Title: ELF3 – ETS-related transcription factor Elf-3 in Homo sapiens

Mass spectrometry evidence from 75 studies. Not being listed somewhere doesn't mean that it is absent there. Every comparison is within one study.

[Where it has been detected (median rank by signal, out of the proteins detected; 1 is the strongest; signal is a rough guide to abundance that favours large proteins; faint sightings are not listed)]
  KM12 cells | #2600 of 6700 (1 study)
  prostate cancer organoids | #2900 of 7100 (1 study)
  SK-BR-3 cells | #2600 of 5700 (2 studies, 2500 to 2600)
  OECM-1 cells | #3200 of 6700 (1 study)
  colon | #2600 of 4400 (1 study)
  Capan-2 cells | #2800 of 4900 (1 study)
  H441 cells | #3600 of 7700 (2 studies, 2900 to 4400)
  Calu-3 cells (Homo sapiens with Severe acute respiratory syndrome coronavirus 2) | #3700 of 7500 (2 studies, 3500 to 3800)
  A549-ACE2 cells (Homo sapiens with Severe acute respiratory syndrome-related coronavirus) | #3200 of 5700 (1 study)
  OE33 cells | #3200 of 5500 (1 study)
  BT-20 cells | #3900 of 8100 (1 study)
  A549-ACE2 cells | #3400 of 6000 (2 studies, 3100 to 3700)
  A549-hACE2 cells | #3600 of 6700 (1 study)
  intestinal epithelial cell monolayers | #3300 of 5500 (1 study)
  A549 cells (Homo sapiens with Simian adenovirus Y25 with Severe acute respiratory syndrome coronavirus 2) | #3700 of 6400 (1 study)
  A549-ACE2 cells (Homo sapiens with Severe acute respiratory syndrome coronavirus 2) | #3500 of 5700 (1 study)
  MDA-MB-468 cells | #3800 of 6700 (3 studies, 3500 to 4400)
  NCI-H660 cells | #4500 of 9500 (1 study)
  colon organoids | #4000 of 7500 (1 study)
  enteroids | #3700 of 6300 (1 study)
  HPAC cells | #3600 of 6100 (1 study)
  exocrine pancreas parenchyma | #3600 of 5900 (1 study)
  A549-hACE2 cells (Homo sapiens with Severe acute respiratory syndrome coronavirus 2) | #3900 of 6700 (1 study)
  colorectal cancer organoids | #3900 of 6300 (2 studies, 3200 to 4500)
  EBC-1 cells | #4100 of 7100 (1 study)
  pancreatic stroma | #3600 of 5300 (1 study)
  HCCLM3 cells | #3800 of 5800 (1 study)
  KM12L4a cells | #3900 of 5600 (1 study)
  AsPC-1 cells | #4300 of 6700 (1 study)
  PC-3 cells | #5000 of 9000 (1 study)
  A549 cells | #4600 of 7500 (10 studies, middle half 3800 to 5400)
  intestinal organoid monolayers (Homo sapiens with microbial community) | #4300 of 6300 (1 study)
  pancreas | #4300 of 6200 (1 study)
  SW1463 cells | #5300 of 8600 (1 study)
  A431 cells | #5100 of 8000 (2 studies, 5000 to 5200)
  ovarian tumor | #5600 of 8900 (1 study)
  MCF7 cells | #5500 of 8200 (2 studies, 5300 to 5700)
  HT-29 cells | #5900 of 9100 (3 studies, 1800 to 6800)
  colorectal tumor | #6200 of 10000 (1 study)
  LS180 cells | #7600 of 11000 (1 study)

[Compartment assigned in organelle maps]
  nucleus | NCI-H1975 cells, NCI-H727 cells
  cytosol | NCI-H2009 cells
  nucleosol | MCF7 cells

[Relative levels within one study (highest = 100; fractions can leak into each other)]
  biliary tract cancer cell lines 100, esophagus cancer cell lines 57, upper aerodigestive tract cancer cell lines 49, large intestine cancer cell lines 45, down to bone cancer cell lines 9
  HCC1954 cells 100, HCC70 cells 87, HCC1187 cells 75, HCC1937 cells 55, down to LCC2 cells 34
  HCC1937 cells 100, MDA-MB-468 cells 94, SUM185PE cells 72, HCC1599 cells 60, down to BT-549 cells 22
  PLC/PRF/5 cells 100, HuH-1 cells 35, Hep3B cells 26, Huh7 cells 4, down to PH5CH hepatocytes 4
  PLC/PRF/5 cells 100, HuH-1 cells 35, Hep3B cells 26, Huh7 cells 5, down to PH5CH cells 4

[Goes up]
  human A431 epidermoid carcinoma cells; gefitinib (48 h) vs untreated, both with control siRNA: 1.4× (n=3)
  human Calu-3 lung adenocarcinoma cells; alpha variant SARS-CoV-2 (7 days) vs not infected: 1.3× (n=3)
  colorectal cancer patient-derived organoid cells expanded in culture; interferon gamma (600 ng/ml, 48 h) vs DMSO vehicle control: 1.7× (n=3)
  human GP2d colon cancer cells; 100 nM ACBI3 vs DMSO: 1.7× (n=3)
  human HCT116 cells with auxin-inducible degron-tagged UPF1; auxin-induced UPF1 depletion (12 h) vs DMSO: 1.9× (n=3)
  human HCT116 cells with auxin-inducible degron-tagged UPF1; auxin-induced UPF1 depletion (15 h) vs DMSO: 2.2× (n=5)
  human HCT116 cells with auxin-inducible degron-tagged UPF1; auxin-induced UPF1 depletion (24 h) vs DMSO: 2.1× (n=4)
  human HepG2 hepatoma cells; acetaminophen plus interleukin-6 vs interleukin-6 alone: quantified only in IL-6 + APAP (n=3)
  human HepG2 hepatoma cells; acetaminophen vs DMSO vehicle: quantified only in APAP (n=3)
  human HT29 colorectal cancer cells; PHD2 and GSTP1 double knockout vs control: 1.7× (n=3)
  human Huh7 hepatoma cells; 10 mM FAC vs untreated: 1.8× (n=4)
  human Huh7 hepatoma cells; 10 mM FAC with copper vs untreated: 2.3× (n=4)
  human LNCaP cells; compound T (48 h) vs DMSO: 1.9× (n=3)
  early-stage non-small cell lung cancer tumours; large cell neuroendocrine carcinoma vs adenocarcinoma: 1.4× (n=10)
  human MCF7 breast cancer cells; co-culture with MDA-MB-231 cells (24 h, Transwell) vs culture alone: 1.6× (n=3)
  human MCF7 breast cancer cells; tamoxifen-resistant (TAMR) cells with 4-hydroxytamoxifen vs parental cells in normal medium: 2.5× (n=3)
  human OE33 oesophageal adenocarcinoma cells; radioresistant OE33R vs parental radiosensitive OE33P: 2.1× (n=4)
  human OPM2 multiple myeloma cells; 3 nM carfilzomib (16 h) vs DMSO: 1.5× (n=3)
  human PaTu-8902 pancreatic cancer cells; 5 uM brequinar (24 h) vs DMSO: 1.4× (n=3)
  human PaTu-8902 pancreatic cancer cells; 5 uM brequinar (7 days) vs DMSO: 1.5× (n=3)
  laser-microdissected cells from formalin-fixed prostate tissue of a patient with signet ring cell carcinoma; signet ring carcinoma cells vs non-cancerous epithelial cells: quantified only in signet ring cells (n=3)
  human PSN1 pancreatic cancer cells; JNJ-64619178 plus indisulam (96 h) vs DMSO: 1.5× (n=8)
  human SW1222 colorectal cancer cells; hypoxia vs normoxia, both at pH 7.4: 1.9× (n=3)

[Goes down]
  human 22Rv1 prostate cancer cells vs human RWPE-1 benign prostate epithelial cells; 22Rv1 prostate cancer cells vs benign RWPE-1 cells, both in MEM: 3.9× (n=3)
  human A549-ACE2 cells; SARS-CoV-2 infection (24 h) vs uninfected: 2.1× (n=2)
  human HCC827 lung adenocarcinoma cells; gefitinib-resistant HCC827/GR vs parental HCC827: 1.9× (n=3)
  human induced pluripotent stem cells differentiated into keratinocytes in culture; passage 0 vs day 17 of differentiation: quantified only in Day 17 (n=5)
  human JMSU1 bladder cancer cells; erdafitinib-resistant vs parental: quantified only in parental (n=3)
  chromatin-enriched fraction of human H9 naive pluripotent stem cells; DNMT3L knockout vs wild type: 2.1× (n=3)
  human PC3 prostate cancer cells vs human RWPE-1 benign prostate epithelial cells; PC3 prostate cancer cells vs benign RWPE-1 cells, both in MEM: quantified only in RWPE-1 MEM (n=3)
  human RWPE-1 benign prostate epithelial cells; KSFM vs MEM culture medium in RWPE-1 cells: 2.9× (n=3)

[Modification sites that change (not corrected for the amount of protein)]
  S212 phosphorylation (P78545): human SW837 colorectal cancer cells; MRTX1257 (72 h) vs DMSO: 1.6× higher (n=4)
  S212 phosphorylation (P78545): orthotopic xenograft tumours of human HPAF-II pancreatic cancer cells in NSG mice; ETC-159 (56 h) vs vehicle: 1.9× higher (n=5)
  S215 phosphorylation (P78545): human 5637 bladder cancer cells; hypoxia and glucose deprivation vs normoxia and glucose-replete: 3× lower (n=3)
  S215 phosphorylation (P78545): orthotopic xenograft tumours of human HPAF-II pancreatic cancer cells in NSG mice; ETC-159 (56 h) vs vehicle: 1.8× higher (n=5)